Title: sap62 Pre-mRNA-splicing factor sap62, Schizosaccharomyces pombe

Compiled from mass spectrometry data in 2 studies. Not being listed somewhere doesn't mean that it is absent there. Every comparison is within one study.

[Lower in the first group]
  phosphate-free medium for 12 h vs before starvation — Schizosaccharomyces pombe whole-cell lysates — 1.4×
  phosphate-free medium for 24 h vs before starvation — Schizosaccharomyces pombe whole-cell lysates — 1.6×
  phosphate starvation for 12 h vs phosphate-replete medium — culture medium of Schizosaccharomyces pombe cells grown in defined synthetic medium for 12 h — 1.8× (n=3)